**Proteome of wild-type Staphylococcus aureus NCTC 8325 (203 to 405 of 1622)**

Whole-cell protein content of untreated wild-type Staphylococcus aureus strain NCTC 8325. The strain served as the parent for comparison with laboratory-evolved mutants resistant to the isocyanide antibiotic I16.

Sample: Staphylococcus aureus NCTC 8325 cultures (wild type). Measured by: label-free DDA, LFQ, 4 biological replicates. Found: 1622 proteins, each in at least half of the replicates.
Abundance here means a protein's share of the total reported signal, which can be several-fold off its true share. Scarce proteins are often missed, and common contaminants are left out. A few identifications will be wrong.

| rank | gene | protein id | protein name | amount (%) |
| --- | --- | --- | --- | --- |
| 203 | SAOUHSC_00851 | Q2FZY3 | Iron-sulfur cluster assembly SufBD family protein SAOUHSC_00851 | 0.092 |
| 204 | glpK | Q2FYZ5 | Glycerol kinase | 0.092 |
| 205 | katA | Q2FYU7 | Catalase | 0.091 |
| 206 | SAOUHSC_00848 | Q2FZY6 | SufBD_N domain-containing protein | 0.091 |
| 207 | SAOUHSC_01347 | Q2FYS9 | Aconitate hydratase | 0.09 |
| 208 | SAOUHSC_00835 | Q2FZZ9 | Arsenate reductase | 0.09 |
| 209 | SAOUHSC_02650 | Q2FVQ2 | Uncharacterized lipoprotein SAOUHSC_02650 | 0.09 |
| 210 | SAOUHSC_02933 | Q2FV10 | Betaine aldehyde dehydrogenase | 0.09 |
| 211 | leuS | Q2FXH2 | Leucine--tRNA ligase | 0.09 |
| 212 | SAOUHSC_02630 | Q2G2W5 | Biotin_lipoyl_2 domain-containing protein | 0.09 |
| 213 | ftsA | O07325 | Cell division protein FtsA | 0.089 |
| 214 | SAOUHSC_00086 | Q2G1M1 | Diacetyl reductase [(S)-acetoin forming] | 0.089 |
| 215 | pnp | Q2FZ20 | Polyribonucleotide nucleotidyltransferase | 0.088 |
| 216 | pdp | Q2FWC1 | Pyrimidine-nucleoside phosphorylase | 0.088 |
| 217 | SAOUHSC_00308 | Q2G147 | Lipoate--protein ligase | 0.088 |
| 218 | SAOUHSC_01801 | Q2FXN4 | Isocitrate dehydrogenase | 0.087 |
| 219 | SAOUHSC_01064 | Q2G2C1 | Pyruvate carboxylase | 0.087 |
| 220 | asp23 | Q2FW66 | Alkaline shock protein 23 | 0.087 |
| 221 | gcvT | Q2FY33 | Aminomethyltransferase | 0.087 |
| 222 | ileS | Q2FZ82 | Isoleucine--tRNA ligase | 0.086 |
| 223 | obg | Q2FXT1 | GTPase Obg | 0.085 |
| 224 | gltX | Q2G241 | Glutamate--tRNA ligase | 0.085 |
| 225 | folD | Q2FZJ6 | Bifunctional protein FolD | 0.085 |
| 226 | aldA | Q2G1J0 | Putative aldehyde dehydrogenase AldA | 0.084 |
| 227 | SAOUHSC_01908 | Q2G1W5 | NERD domain-containing protein | 0.084 |
| 228 | clpX | Q2FXQ7 | ATP-dependent Clp protease ATP-binding subunit ClpX | 0.084 |
| 229 | ychF | Q2G115 | Ribosome-binding ATPase YchF | 0.083 |
| 230 | argS | Q2G0F8 | Arginine--tRNA ligase | 0.083 |
| 231 | SAOUHSC_00371 | Q2G0Z0 | YflT domain-containing protein | 0.082 |
| 232 | sarA | Q2G2U9 | Transcriptional regulator SarA | 0.082 |
| 233 | azo1 | Q2G0L7 | FMN-dependent NADPH-azoreductase | 0.081 |
| 234 | tpx | Q2FXL3 | Thiol peroxidase | 0.081 |
| 235 | cdr | O52582 | Coenzyme A disulfide reductase | 0.081 |
| 236 | def | Q2FZG6 | Peptide deformylase | 0.08 |
| 237 | bipA | Q2G1Y6 | 50S ribosomal subunit assembly factor BipA | 0.079 |
| 238 | ezrA | Q2FXK8 | Septation ring formation regulator EzrA | 0.079 |
| 239 | scn | Q2FWV6 | Staphylococcal complement inhibitor | 0.079 |
| 240 | lysS | Q2G0Q3 | Lysine--tRNA ligase | 0.079 |
| 241 | efp | Q2FY41 | Elongation factor P | 0.078 |
| 242 | secA1 | O06446 | Protein translocase subunit SecA 1 | 0.077 |
| 243 | SAOUHSC_02831 | Q2FVA2 | HAD family hydrolase | 0.077 |
| 244 | murG | Q2FYL5 | UDP-N-acetylglucosamine--N-acetylmuramyl-(pentapeptide) pyrophosphoryl-undecaprenol N-acetylglucosamine transferase | 0.077 |
| 245 | SAOUHSC_02243 | Q2FWN9 | Uncharacterized leukocidin-like protein 2 | 0.077 |
| 246 | rplI | Q2G2T3 | Large ribosomal subunit protein bL9 | 0.076 |
| 247 | odhB | Q2FYM2 | Dihydrolipoyllysine-residue succinyltransferase component of 2-oxoglutarate dehydrogenase complex | 0.075 |
| 248 | SAOUHSC_00284 | Q2G170 | 5-nucleotidase, lipoprotein e(P4) family | 0.075 |
| 249 | cshA | Q2FWH5 | DEAD-box ATP-dependent RNA helicase CshA | 0.075 |
| 250 | SAOUHSC_01626 | Q2FY40 | Proline dipeptidase, putative | 0.074 |
| 251 | SAOUHSC_01158 | Q2FZ83 | DivIVA domain-containing protein | 0.074 |
| 252 | hemL1 | Q2FXR4 | Glutamate-1-semialdehyde 2,1-aminomutase 1 | 0.074 |
| 253 | SAOUHSC_01719 | Q2FXW2 | UPF0473 protein SAOUHSC_01719 | 0.073 |
| 254 | pflA | Q2G1D7 | Pyruvate formate-lyase-activating enzyme | 0.073 |
| 255 | SAOUHSC_01104 | Q2FZC8 | Succinate dehydrogenase, flavoprotein chain TC0881, putative | 0.072 |
| 256 | rbfA | Q2G2Q4 | Ribosome-binding factor A | 0.072 |
| 257 | nusG | Q2G0P2 | Transcription termination/antitermination protein NusG | 0.071 |
| 258 | pyrH | Q2FZ22 | Uridylate kinase | 0.07 |
| 259 | dltA | Q2FZW6 | D-alanine--D-alanyl carrier protein ligase | 0.07 |
| 260 | qoxB | Q2FZK0 | Probable quinol oxidase subunit 1 | 0.07 |
| 261 | SAOUHSC_02158 | Q2FWW3 | Aminotran_1_2 domain-containing protein | 0.07 |
| 262 | SAOUHSC_01612 | Q2FY53 | 2-oxoisovalerate dehydrogenase, E1 component, beta subunit, putative | 0.07 |
| 263 | SAOUHSC_01487 | Q2FYG5 | Menaquinone biosynthesis methyltransferase, putative | 0.069 |
| 264 | SAOUHSC_00485 | Q2G0R1 | Hypoxanthine phosphoribosyltransferase | 0.069 |
| 265 | rsmH | P60393 | Ribosomal RNA small subunit methyltransferase H | 0.068 |
| 266 | trxA | Q2FZD2 | Thioredoxin | 0.068 |
| 267 | rnj1 | Q2FZG9 | Ribonuclease J 1 | 0.068 |
| 268 | SAOUHSC_01198 | Q2FZ54 | Malonyl CoA-acyl carrier protein transacylase | 0.067 |
| 269 | srrA | Q2FY79 | Transcriptional regulatory protein SrrA | 0.067 |
| 270 | hemB | Q2FXR3 | Delta-aminolevulinic acid dehydratase | 0.067 |
| 271 | atpH | Q2FWE7 | ATP synthase subunit delta | 0.067 |
| 272 | pheT | Q2FZD8 | Phenylalanine--tRNA ligase beta subunit | 0.066 |
| 273 | SAOUHSC_01868 | Q2FXH9 | Putative dipeptidase SAOUHSC_01868 | 0.063 |
| 274 | gcvPB | Q2FY35 | Probable glycine dehydrogenase (decarboxylating) subunit 2 | 0.063 |
| 275 | gatC | Q2FWY8 | Aspartyl/glutamyl-tRNA(Asn/Gln) amidotransferase subunit C | 0.063 |
| 276 | rnj2 | Q2FZ19 | Ribonuclease J 2 | 0.063 |
| 277 | rpoZ | Q2G1T9 | DNA-directed RNA polymerase subunit omega | 0.062 |
| 278 | argF | Q2FUX8 | Ornithine carbamoyltransferase | 0.062 |
| 279 | hly | Q2G1X0 | Alpha-hemolysin | 0.062 |
| 280 | SAOUHSC_02430 | Q2FW75 | ABC transporter periplasmic binding protein, putative | 0.061 |
| 281 | SAOUHSC_00717 | Q2G2G0 | DM13 domain-containing protein | 0.061 |
| 282 | glyA | Q2FWE5 | Serine hydroxymethyltransferase | 0.061 |
| 283 | SAOUHSC_01860 | Q2FXI6 | Thioredoxin domain-containing protein | 0.06 |
| 284 | rpoE | Q2FWD0 | Probable DNA-directed RNA polymerase subunit delta | 0.06 |
| 285 | plsX | Q2FZ55 | Phosphate acyltransferase | 0.06 |
| 286 | recA | Q2FZ09 | Protein RecA | 0.06 |
| 287 | SAOUHSC_01861 | Q2FXI5 | Glutamyl aminopeptidase | 0.06 |
| 288 | purA | Q2G1S3 | Adenylosuccinate synthetase | 0.059 |
| 289 | odhA | Q2FYM1 | 2-oxoglutarate dehydrogenase E1 component | 0.059 |
| 290 | SAOUHSC_01392 | Q2FYP2 | ABC transporter, ATP-binding protein, putative | 0.057 |
| 291 | hutI | Q2FVT6 | Imidazolonepropionase | 0.056 |
| 292 | SAOUHSC_01433 | Q2FYK7 | DegV family protein | 0.055 |
| 293 | SAOUHSC_02859 | Q2FV77 | 3-hydroxy-3-methylglutaryl coenzyme A reductase | 0.055 |
| 294 | SAOUHSC_00647 | Q2G2E5 | ABC transporter ATP-binding protein | 0.055 |
| 295 | SAOUHSC_02381 | Q2FWB7 | Ferritin domain-containing protein | 0.054 |
| 296 | SAOUHSC_00483 | Q2G0R3 | S1 RNA binding domain protein | 0.054 |
| 297 | SAOUHSC_02014 | Q2G2H1 | Cytosolic protein | 0.054 |
| 298 | SAOUHSC_02096 | Q2FX11 | YtxH domain-containing protein | 0.054 |
| 299 | SAOUHSC_02092 | Q2FX14 | Aminopeptidase PepS, putative | 0.054 |
| 300 | hemL2 | Q2G283 | Glutamate-1-semialdehyde 2,1-aminomutase 2 | 0.054 |
| 301 | betA | Q2FV11 | Oxygen-dependent choline dehydrogenase | 0.054 |
| 302 | SAOUHSC_01467 | Q2FYI0 | Penicillin-binding protein 2 | 0.054 |
| 303 | purB | Q2G2S0 | Adenylosuccinate lyase | 0.053 |
| 304 | rpmG2 | Q2FY22 | Large ribosomal subunit protein bL33B | 0.053 |
| 305 | SAOUHSC_01105 | Q2FZC7 | Iron-sulphur subunit of succinate dehydrogenase, putative | 0.053 |
| 306 | ftsY | Q2FZ48 | Signal recognition particle receptor FtsY | 0.053 |
| 307 | SAOUHSC_01430 | Q2FYL0 | Phosphotransferase system enzyme IIA, putative | 0.052 |
| 308 | metG | Q2G1R9 | Methionine--tRNA ligase | 0.052 |
| 309 | ffh | Q2FZ46 | Signal recognition particle protein | 0.052 |
| 310 | SAOUHSC_02241 | Q2FWP0 | Uncharacterized leukocidin-like protein 1 | 0.052 |
| 311 | SAOUHSC_01587 | Q2FY78 | Pseudouridine synthase | 0.052 |
| 312 | fumC | Q2FX94 | Fumarate hydratase class II | 0.052 |
| 313 | SAOUHSC_01576 | Q2FY88 | Exonuclease family | 0.052 |
| 314 | ebpS | Q2FYF1 | Elastin-binding protein EbpS | 0.052 |
| 315 | gpsB | Q2FYI5 | Cell cycle protein GpsB | 0.051 |
| 316 | SAOUHSC_01838 | Q2FXJ6 | Serine protease HtrA-like | 0.051 |
| 317 | SAOUHSC_00349 | Q2G112 | Single-stranded DNA-binding protein | 0.051 |
| 318 | SAOUHSC_00964 | Q2FZN6 | DUF2187 domain-containing protein | 0.051 |
| 319 | SAOUHSC_00873 | Q2FZW2 | NifU domain-containing protein | 0.051 |
| 320 | SAOUHSC_01858 | Q2FXI8 | tRNA-binding domain-containing protein | 0.051 |
| 321 | SAOUHSC_02613 | Q2FVS9 | MOSC domain-containing protein | 0.051 |
| 322 | SAOUHSC_01601 | Q2FY64 | Alpha-amylase | 0.051 |
| 323 | tyrS | Q2FXJ5 | Tyrosine--tRNA ligase | 0.05 |
| 324 | der | Q2FYG0 | GTPase Der | 0.05 |
| 325 | srtA | Q2FV99 | Sortase A | 0.05 |
| 326 | SAOUHSC_01782 | Q2FXQ3 | Nudix hydrolase domain-containing protein | 0.049 |
| 327 | SAOUHSC_00228 | Q2G1B7 | Glycosyltransferase family 2 protein | 0.049 |
| 328 | hslU | Q2FZ28 | ATP-dependent protease ATPase subunit HslU | 0.048 |
| 329 | SAOUHSC_01630 | Q2FY36 | Rhodanese domain-containing protein | 0.048 |
| 330 | SAOUHSC_00467 | Q2G0S7 | Hypoxanthine-guanine phosphoribosyltransferase | 0.048 |
| 331 | SAOUHSC_01054 | Q2G2G7 | UPF0637 protein SAOUHSC_01054 | 0.048 |
| 332 | SAOUHSC_01867 | Q2FXI0 | D-alanine aminotransferase | 0.048 |
| 333 | sbi | Q2FVK5 | Immunoglobulin-binding protein Sbi | 0.048 |
| 334 | xpt | Q2G0Y9 | Xanthine phosphoribosyltransferase | 0.047 |
| 335 | dnaE | Q9F1K0 | DNA polymerase III subunit alpha | 0.047 |
| 336 | SAOUHSC_00743 | Q2G077 | Ribonucleoside-diphosphate reductase | 0.047 |
| 337 | alaS | Q2FXV9 | Alanine--tRNA ligase | 0.047 |
| 338 | ahpF | O05204 | Alkyl hydroperoxide reductase subunit F | 0.047 |
| 339 | SAOUHSC_01884 | Q2FXG3 | Proline dehydrogenase | 0.047 |
| 340 | murD | Q2FZ92 | UDP-N-acetylmuramoylalanine--D-glutamate ligase | 0.046 |
| 341 | SAOUHSC_00536 | Q2G0M4 | Branched-chain-amino-acid aminotransferase | 0.046 |
| 342 | SAOUHSC_00153 | Q2G1H0 | Indolepyruvate decarboxylase, putative | 0.046 |
| 343 | gyrB | Q2G274 | DNA gyrase subunit B | 0.046 |
| 344 | msrB | P0A088 | Peptide methionine sulfoxide reductase MsrB | 0.046 |
| 345 | cysS | Q2G2M6 | Cysteine--tRNA ligase | 0.045 |
| 346 | gyrA | Q2G2Q0 | DNA gyrase subunit A | 0.045 |
| 347 | panD | Q2FV23 | Aspartate 1-decarboxylase | 0.045 |
| 348 | SAOUHSC_00181 | Q2G1E4 | AP_endonuc_2 domain-containing protein | 0.045 |
| 349 | dltD | Q2FZW3 | Protein DltD | 0.045 |
| 350 | SAOUHSC_02145 | Q2FWX6 | Uncharacterized protein | 0.045 |
| 351 | SAOUHSC_01346 | Q2FYT0 | Glycine betaine transporter, putative | 0.044 |
| 352 | clpB | Q2FZS8 | Chaperone protein ClpB | 0.044 |
| 353 | SAOUHSC_00845 | Q2FZY9 | UPF0337 protein SAOUHSC_00845 | 0.044 |
| 354 | proS | Q2G1Z4 | Proline--tRNA ligase | 0.044 |
| 355 | SAOUHSC_02417 | Q2FW86 | Iron-sulfur cluster carrier protein | 0.043 |
| 356 | SAOUHSC_01192 | Q2FZ59 | Alkaline shock protein 23 | 0.043 |
| 357 | dagK | Q2FWZ2 | Diacylglycerol kinase | 0.043 |
| 358 | arcC2 | Q7X2S2 | Carbamate kinase 2 | 0.043 |
| 359 | pckA | Q2G1W2 | Phosphoenolpyruvate carboxykinase (ATP) | 0.043 |
| 360 | ptsG | Q2G1G8 | PTS system glucose-specific EIICBA component | 0.043 |
| 361 | sepF | Q2FZ86 | Cell division protein SepF | 0.043 |
| 362 | SAOUHSC_01794 | Q2FXP2 | Glyceraldehyde-3-phosphate dehydrogenase | 0.042 |
| 363 | SAOUHSC_01721 | Q2FXW0 | UPF0297 protein SAOUHSC_01721 | 0.042 |
| 364 | purE | Q2FZJ5 | N5-carboxyaminoimidazole ribonucleotide mutase | 0.042 |
| 365 | valS | Q2FXR8 | Valine--tRNA ligase | 0.042 |
| 366 | SAOUHSC_01990 | Q2FX87 | Amino acid ABC transporter, ATP-binding protein, putative | 0.042 |
| 367 | SAOUHSC_01646 | Q2FY27 | Glucokinase | 0.041 |
| 368 | SAOUHSC_01812 | Q2FXM3 | Uncharacterized protein | 0.041 |
| 369 | SAOUHSC_00830 | Q2G1T4 | N-acetyltransferase domain-containing protein | 0.041 |
| 370 | SAOUHSC_01969 | Q2G2T0 | YtxH domain-containing protein | 0.041 |
| 371 | SAOUHSC_01107 | Q2FZC5 | dITP/XTP pyrophosphatase | 0.041 |
| 372 | SAOUHSC_00513 | Q2G2M3 | Putative TrmH family tRNA/rRNA methyltransferase | 0.041 |
| 373 | cshB | Q2FY15 | DEAD-box ATP-dependent RNA helicase CshB | 0.041 |
| 374 | SAOUHSC_02597 | Q2FVU4 | PTS system component, putative | 0.04 |
| 375 | SAOUHSC_02087 | Q2FX19 | Conserved hypothetical phage protein | 0.04 |
| 376 | ftsH | Q2G0R0 | ATP-dependent zinc metalloprotease FtsH | 0.04 |
| 377 | SAOUHSC_00963 | Q2FZN7 | Lipoate--protein ligase | 0.04 |
| 378 | argR | Q2FY49 | Arginine repressor | 0.039 |
| 379 | SAOUHSC_02423 | Q2FW81 | Probable uridylyltransferase SAOUHSC_02423 | 0.039 |
| 380 | SAOUHSC_02947 | Q2FUZ8 | Sulfite reductase (NADPH) flavoprotein alpha-component, putative | 0.039 |
| 381 | femX | Q2FVZ4 | Lipid II:glycine glycyltransferase | 0.039 |
| 382 | SAOUHSC_02648 | Q2FVQ4 | L-lactate permease | 0.039 |
| 383 | SAOUHSC_01594 | Q2FY71 | Aldo_ket_red domain-containing protein | 0.038 |
| 384 | SAOUHSC_02544 | Q2FVX8 | Molybdenum cofactor biosynthesis protein B | 0.038 |
| 385 | prfC | Q2FZP4 | Peptide chain release factor 3 | 0.038 |
| 386 | spoVG | Q2G0S5 | Putative septation protein SpoVG | 0.038 |
| 387 | SAOUHSC_01852 | Q2G248 | Chorismate mutase domain-containing protein | 0.038 |
| 388 | secD | Q2FXT8 | Multifunctional fusion protein | 0.038 |
| 389 | scdA | P72360 | Iron-sulfur cluster repair protein ScdA | 0.037 |
| 390 | trpS | Q2FZQ7 | Tryptophan--tRNA ligase | 0.037 |
| 391 | lipA | Q2FZX4 | Lipoyl synthase | 0.037 |
| 392 | glcB | Q2FV87 | PTS system glucoside-specific EIICBA component | 0.037 |
| 393 | SAOUHSC_01284 | Q2FYY8 | Aminotransferase class I/II-fold pyridoxal phosphate-dependent enzyme | 0.037 |
| 394 | SAOUHSC_01604 | Q2FY61 | VOC domain-containing protein | 0.036 |
| 395 | SAOUHSC_01051 | Q2G2G5 | DUF4064 domain-containing protein | 0.036 |
| 396 | SAOUHSC_02554 | Q2FVW9 | Fe/B12 periplasmic-binding domain-containing protein | 0.035 |
| 397 | murA | Q2FWF4 | UDP-N-acetylglucosamine 1-carboxyvinyltransferase | 0.035 |
| 398 | SAOUHSC_01816 | Q2FXL9 | Uncharacterized peptidase SAOUHSC_01816 | 0.035 |
| 399 | SAOUHSC_01338 | Q2FYT7 | UPF0154 protein SAOUHSC_01338 | 0.035 |
| 400 | ald2 | Q2FXL7 | Alanine dehydrogenase 2 | 0.035 |
| 401 | rex | Q2FWL6 | Redox-sensing transcriptional repressor Rex | 0.035 |
| 402 | atpC | Q2FWF1 | ATP synthase epsilon chain | 0.035 |
| 403 | SAOUHSC_01907 | Q2FXE2 | Aldo_ket_red domain-containing protein | 0.035 |
| 404 | SAOUHSC_02218 | Q2FWR2 | Conserved hypothetical phage protein | 0.035 |
| 405 | atl | Q2FZK7 | Bifunctional autolysin | 0.035 |